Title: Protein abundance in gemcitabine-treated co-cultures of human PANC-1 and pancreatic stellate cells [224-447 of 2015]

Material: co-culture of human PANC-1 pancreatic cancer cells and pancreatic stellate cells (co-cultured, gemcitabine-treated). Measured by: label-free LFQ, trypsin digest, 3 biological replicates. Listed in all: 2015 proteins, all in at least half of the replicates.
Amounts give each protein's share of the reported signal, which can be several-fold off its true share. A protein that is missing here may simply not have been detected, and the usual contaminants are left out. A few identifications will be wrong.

  HSP90AB2P (Putative heat shock protein HSP 90-beta 2) — 0.088%
  PSMB7 (Proteasome subunit beta type-7) — 0.088%
  PSMB1 (Proteasome subunit beta type-1) — 0.087%
  TXNDC5 (Thioredoxin domain-containing protein 5) — 0.087%
  CCT7 (T-complex protein 1 subunit eta) — 0.087%
  COPB1 (Coatomer subunit beta) — 0.085%
  FHL2 (Four and a half LIM domains protein 2) — 0.084%
  GARS1 (Glycine--tRNA ligase) — 0.084%
  AHCY (Adenosylhomocysteinase) — 0.084%
  HNRNPF (Heterogeneous nuclear ribonucleoprotein F) — 0.083%
  HNRNPM (Heterogeneous nuclear ribonucleoprotein M) — 0.083%
  ATIC (Bifunctional purine biosynthesis protein ATIC) — 0.082%
  UBE2V1 (Ubiquitin-conjugating enzyme E2 variant 1) — 0.082%
  PSMC4 (26S proteasome regulatory subunit 6B) — 0.082%
  HNRNPL (Heterogeneous nuclear ribonucleoprotein L) — 0.082%
  EIF2S3/EIF2S3B (Eukaryotic translation initiation factor 2 subunit 3) — 0.081%
  SSB (Lupus La protein) — 0.081%
  UBA52/RPS27A/UBB/… (Ubiquitin-ribosomal protein eL40 fusion protein) — 0.081%
  CLTC (Clathrin heavy chain 1) — 0.08%
  PGD (6-phosphogluconate dehydrogenase, decarboxylating) — 0.08%
  UGDH (UDP-glucose 6-dehydrogenase) — 0.08%
  GLUD1/GLUD2 (Glutamate dehydrogenase 1, mitochondrial) — 0.08%
  EIF3J (Eukaryotic translation initiation factor 3 subunit J) — 0.079%
  CNN3 (Calponin-3) — 0.079%
  TBCB (Tubulin-folding cofactor B) — 0.079%
  ACAT1 (Acetyl-CoA acetyltransferase, mitochondrial) — 0.078%
  H3-3A (Histone H3.3) — 0.078%
  G3BP1 (Ras GTPase-activating protein-binding protein 1) — 0.078%
  CRIP2 (Cysteine-rich protein 2) — 0.077%
  SKP1 (S-phase kinase-associated protein 1) — 0.077%
  KHDRBS1 (KH domain-containing, RNA-binding, signal transduction-associated protein 1) — 0.076%
  RUVBL1 (RuvB-like 1) — 0.076%
  MAPRE1 (Microtubule-associated protein RP/EB family member 1) — 0.076%
  DPYSL2 (Dihydropyrimidinase-related protein 2) — 0.075%
  CDC42 (Cell division control protein 42 homolog) — 0.075%
  CAPNS1 (Calpain small subunit 1) — 0.075%
  LXN (Latexin) — 0.075%
  DBN1 (Drebrin) — 0.074%
  CNDP2 (Cytosolic non-specific dipeptidase) — 0.074%
  TPM2 (Tropomyosin beta chain) — 0.074%
  APEX1 (DNA repair nuclease/redox regulator APEX1) — 0.074%
  ARPC1B (Actin-related protein 2/3 complex subunit 1B) — 0.074%
  HARS1 (Histidine--tRNA ligase, cytoplasmic) — 0.074%
  HPRT1 (Hypoxanthine-guanine phosphoribosyltransferase) — 0.074%
  NUTF2 (Nuclear transport factor 2) — 0.074%
  HSPH1 (Heat shock protein 105 kDa) — 0.073%
  DLD (Dihydrolipoyl dehydrogenase, mitochondrial) — 0.073%
  SUB1 (Activated RNA polymerase II transcriptional coactivator p15) — 0.073%
  NACA (Nascent polypeptide-associated complex subunit alpha, muscle-specific form) — 0.073%
  SYNCRIP (Heterogeneous nuclear ribonucleoprotein Q) — 0.073%
  EPRS1 (Bifunctional glutamate/proline--tRNA ligase) — 0.073%
  CORO1B (Coronin-1B) — 0.072%
  DDX39B (Spliceosome RNA helicase DDX39B) — 0.072%
  CHORDC1 (Cysteine and histidine-rich domain-containing protein 1) — 0.072%
  MVP (Major vault protein) — 0.071%
  ECH1 (Delta(3,5)-Delta(2,4)-dienoyl-CoA isomerase, mitochondrial) — 0.071%
  ATP5F1B (ATP synthase F(1) complex subunit beta, mitochondrial) — 0.071%
  CACYBP (Calcyclin-binding protein) — 0.071%
  CORO1C (Coronin-1C) — 0.071%
  TUBB3 (Tubulin beta-3 chain) — 0.071%
  PSMA3 (Proteasome subunit alpha type-3) — 0.07%
  RBM3 (RNA-binding protein 3) — 0.07%
  ST13/ST13P4/ST13P5 (Hsc70-interacting protein) — 0.07%
  FARSB (Phenylalanine--tRNA ligase beta subunit) — 0.07%
  ELOB (Elongin-B) — 0.069%
  FUBP1 (Far upstream element-binding protein 1) — 0.069%
  PYGB (Glycogen phosphorylase, brain form) — 0.069%
  DBI (Acyl-CoA-binding protein) — 0.069%
  NARS1 (Asparagine--tRNA ligase, cytoplasmic) — 0.068%
  PSMD2 (26S proteasome non-ATPase regulatory subunit 2) — 0.068%
  ETFA (Electron transfer flavoprotein subunit alpha, mitochondrial) — 0.068%
  PSAT1 (Phosphoserine aminotransferase) — 0.068%
  GDI1 (Rab GDP dissociation inhibitor alpha) — 0.068%
  PCMT1 (Protein-L-isoaspartate(D-aspartate) O-methyltransferase) — 0.068%
  PSMA4 (Proteasome subunit alpha type-4) — 0.067%
  CES1 (Liver carboxylesterase 1) — 0.067%
  XRCC5 (X-ray repair cross-complementing protein 5) — 0.067%
  HMGB3 (High mobility group protein B3) — 0.067%
  KPNB1 (Importin subunit beta-1) — 0.067%
  IPO7 (Importin-7) — 0.067%
  YARS1 (Tyrosine--tRNA ligase, cytoplasmic) — 0.067%
  AP2A1 (AP-2 complex subunit alpha-1) — 0.066%
  RAC1/RAC2 (Ras-related C3 botulinum toxin substrate 1) — 0.066%
  HMGA1 (High mobility group protein HMG-I/HMG-Y) — 0.066%
  RPS3 (Small ribosomal subunit protein uS3) — 0.066%
  ATP5IF1 (ATPase inhibitor, mitochondrial) — 0.066%
  GMPS (GMP synthase [glutamine-hydrolyzing]) — 0.066%
  NUMA1 (Nuclear mitotic apparatus protein 1) — 0.066%
  MACF1 (Microtubule-actin cross-linking factor 1, isoforms 1/2/3/4/5) — 0.065%
  PLIN3 (Perilipin-3) — 0.065%
  C1QBP (Complement component 1 Q subcomponent-binding protein, mitochondrial) — 0.065%
  ACTR3 (Actin-related protein 3) — 0.065%
  HNRNPU (Heterogeneous nuclear ribonucleoprotein U) — 0.065%
  PSMA2 (Proteasome subunit alpha type-2) — 0.065%
  ZYX (Zyxin) — 0.065%
  PCNA (Proliferating cell nuclear antigen) — 0.064%
  RARS1 (Arginine--tRNA ligase, cytoplasmic) — 0.064%
  ECHS1 (Enoyl-CoA hydratase, mitochondrial) — 0.064%
  PFDN6 (Prefoldin subunit 6) — 0.064%
  U2AF2 (Splicing factor U2AF 65 kDa subunit) — 0.064%
  CTPS1 (CTP synthase 1) — 0.063%
  CARHSP1 (Calcium-regulated heat-stable protein 1) — 0.063%
  PPP2R1A (Serine/threonine-protein phosphatase 2A 65 kDa regulatory subunit A alpha isoform) — 0.062%
  CS (Citrate synthase, mitochondrial) — 0.062%
  CDV3 (Protein CDV3 homolog) — 0.062%
  CNN2 (Calponin-2) — 0.062%
  UBA2 (SUMO-activating enzyme subunit 2) — 0.061%
  MYDGF (Myeloid-derived growth factor) — 0.061%
  CSE1L (Exportin-2) — 0.061%
  MYH10 (Myosin-10) — 0.061%
  PTBP1 (Polypyrimidine tract-binding protein 1) — 0.06%
  PSME2 (Proteasome activator complex subunit 2) — 0.06%
  ANP32B (Acidic leucine-rich nuclear phosphoprotein 32 family member B) — 0.06%
  ATP5F1A (ATP synthase F(1) complex subunit alpha, mitochondrial) — 0.059%
  EIF3B (Eukaryotic translation initiation factor 3 subunit B) — 0.059%
  FAM114A2 (Protein FAM114A2) — 0.059%, detected in 2 of 3
  RPS2 (Small ribosomal subunit protein uS5) — 0.059%
  JPT2 (Jupiter microtubule associated homolog 2) — 0.058%
  MAT2A (S-adenosylmethionine synthase isoform type-2) — 0.058%
  EIF3C/EIF3CL (Eukaryotic translation initiation factor 3 subunit C) — 0.058%
  SSBP1 (Single-stranded DNA-binding protein, mitochondrial) — 0.058%
  CARS1 (Cysteine--tRNA ligase, cytoplasmic) — 0.058%
  SEPTIN11 (Septin-11) — 0.058%
  SNRPD3 (Small nuclear ribonucleoprotein Sm D3) — 0.057%
  TPD52L2 (Tumor protein D54) — 0.057%
  OAT (Ornithine aminotransferase, mitochondrial) — 0.057%
  FASN (Fatty acid synthase) — 0.057%
  NSFL1C (NSFL1 cofactor p47) — 0.057%
  ARPC3 (Actin-related protein 2/3 complex subunit 3) — 0.057%
  TARS1 (Threonine--tRNA ligase 1, cytoplasmic) — 0.057%
  UBE2N (Ubiquitin-conjugating enzyme E2 N) — 0.057%
  BLVRA (Biliverdin reductase A) — 0.057%
  PSMC3 (26S proteasome regulatory subunit 6A) — 0.056%
  SLIRP (SRA stem-loop-interacting RNA-binding protein, mitochondrial) — 0.056%
  CYCS (Cytochrome c) — 0.056%
  YWHAH (14-3-3 protein eta) — 0.056%
  FKBP2 (Peptidyl-prolyl cis-trans isomerase FKBP2) — 0.056%
  EIF4B (Eukaryotic translation initiation factor 4B) — 0.056%
  RPS7 (Small ribosomal subunit protein eS7) — 0.056%
  PCNP (PEST proteolytic signal-containing nuclear protein) — 0.056%
  RPS12 (Small ribosomal subunit protein eS12) — 0.056%
  ACLY (ATP-citrate synthase) — 0.055%
  HADHA (Trifunctional enzyme subunit alpha, mitochondrial) — 0.055%
  ARPC4 (Actin-related protein 2/3 complex subunit 4) — 0.055%
  NPEPPS (Puromycin-sensitive aminopeptidase) — 0.055%
  UBE2L3/UBE2L5 (Ubiquitin-conjugating enzyme E2 L3) — 0.055%
  PAICS (Bifunctional phosphoribosylaminoimidazole carboxylase/phosphoribosylaminoimidazole succinocarboxamide synthetase) — 0.055%
  PDAP1 (28 kDa heat- and acid-stable phosphoprotein) — 0.055%
  SNRPG/SNRPGP15 (Small nuclear ribonucleoprotein G) — 0.055%
  PEA15 (Astrocytic phosphoprotein PEA-15) — 0.055%
  EIF4G1 (Eukaryotic translation initiation factor 4 gamma 1) — 0.055%
  SH3BGRL (Adapter SH3BGRL) — 0.055%
  TXNDC17 (Thioredoxin domain-containing protein 17) — 0.055%
  EIF2S1 (Eukaryotic translation initiation factor 2 subunit 1) — 0.054%
  SUMF2 (Inactive C-alpha-formylglycine-generating enzyme 2) — 0.054%
  SPTBN1 (Spectrin beta chain, non-erythrocytic 1) — 0.054%
  RPS3A (Small ribosomal subunit protein eS1) — 0.054%
  H1-2 (Histone H1.2) — 0.054%
  DYNC1H1 (Cytoplasmic dynein 1 heavy chain 1) — 0.054%
  SNRPN/SNRPB (Small nuclear ribonucleoprotein-associated protein N) — 0.053%
  PGM1 (Phosphoglucomutase-1) — 0.053%
  H4C1 (Histone H4) — 0.053%
  VARS1 (Valine--tRNA ligase) — 0.053%
  GLRX3 (Glutaredoxin-3) — 0.053%
  CFL2 (Cofilin-2) — 0.053%
  PAK2 (Serine/threonine-protein kinase PAK 2) — 0.053%
  PPP1CA (Serine/threonine-protein phosphatase PP1-alpha catalytic subunit) — 0.053%
  KHSRP (Far upstream element-binding protein 2) — 0.053%
  NASP (Nuclear autoantigenic sperm protein) — 0.052%
  YBX1 (Y-box-binding protein 1) — 0.052%
  RUVBL2 (RuvB-like 2) — 0.052%
  SMS (Spermine synthase) — 0.052%
  LRPPRC (Leucine-rich PPR motif-containing protein, mitochondrial) — 0.052%
  RPS10 (Small ribosomal subunit protein eS10) — 0.052%
  ANXA11 (Annexin A11) — 0.052%
  GRHPR (Glyoxylate reductase/hydroxypyruvate reductase) — 0.052%
  GRPEL1 (GrpE protein homolog 1, mitochondrial) — 0.051%
  FKBP4 (Peptidyl-prolyl cis-trans isomerase FKBP4) — 0.051%
  PSMA6 (Proteasome subunit alpha type-6) — 0.051%
  EWSR1 (RNA-binding protein EWS) — 0.051%
  IDH2 (Isocitrate dehydrogenase [NADP], mitochondrial) — 0.051%
  ENSA (Alpha-endosulfine) — 0.051%
  HDGF (Hepatoma-derived growth factor) — 0.051%
  FUS (RNA-binding protein FUS) — 0.051%
  ADH5 (Alcohol dehydrogenase class-3) — 0.05%
  U2AF1 (Splicing factor U2AF 35 kDa subunit) — 0.05%
  FH (Fumarate hydratase, mitochondrial) — 0.05%
  TXNDC12 (Thioredoxin domain-containing protein 12) — 0.05%
  EIF3I (Eukaryotic translation initiation factor 3 subunit I) — 0.05%
  FKBP3 (Peptidyl-prolyl cis-trans isomerase FKBP3) — 0.05%
  RBBP4 (Histone-binding protein RBBP4) — 0.05%
  MRPL12 (Large ribosomal subunit protein bL12m) — 0.05%
  BTF3 (Transcription factor BTF3) — 0.05%
  AHNAK2 (Protein AHNAK2) — 0.049%
  PRDX2 (Peroxiredoxin-2) — 0.049%
  VAT1 (Synaptic vesicle membrane protein VAT-1 homolog) — 0.049%
  IMUP (Immortalization up-regulated protein) — 0.049%
  PRDX4 (Peroxiredoxin-4) — 0.049%
  KIF5B (Kinesin-1 heavy chain) — 0.049%
  RPS25 (Small ribosomal subunit protein eS25) — 0.049%
  RPL4 (Large ribosomal subunit protein uL4) — 0.049%
  ESD (S-formylglutathione hydrolase) — 0.049%
  EEA1 (Early endosome antigen 1) — 0.049%
  ANXA6 (Annexin A6) — 0.049%
  AKAP12 (A-kinase anchor protein 12) — 0.049%
  RPS8 (Small ribosomal subunit protein eS8) — 0.049%
  VBP1 (Prefoldin subunit 3) — 0.049%
  EHD1 (EH domain-containing protein 1) — 0.048%
  PRKDC (DNA-dependent protein kinase catalytic subunit) — 0.048%
  IMPDH2 (Inosine-5'-monophosphate dehydrogenase 2) — 0.048%
  GSPT1/GSPT2 (Eukaryotic peptide chain release factor GTP-binding subunit ERF3A) — 0.048%
  CLTA (Clathrin light chain A) — 0.048%
  ANLN (Anillin) — 0.048%
  HNRNPA3 (Heterogeneous nuclear ribonucleoprotein A3) — 0.048%
  SNRPD2 (Small nuclear ribonucleoprotein Sm D2) — 0.048%
  CAPRIN1 (Caprin-1) — 0.048%
  PTMS (Parathymosin) — 0.048%
  EIF2S2 (Eukaryotic translation initiation factor 2 subunit 2) — 0.048%
  PSME1 (Proteasome activator complex subunit 1) — 0.048%
  UBE2M (NEDD8-conjugating enzyme Ubc12) — 0.047%
  RPS18 (Small ribosomal subunit protein uS13) — 0.047%
  BASP1 (Brain acid soluble protein 1) — 0.047%
  SUCLG1 (Succinate--CoA ligase [ADP/GDP-forming] subunit alpha, mitochondrial) — 0.047%
  PURB (Transcriptional regulator protein Pur-beta) — 0.047%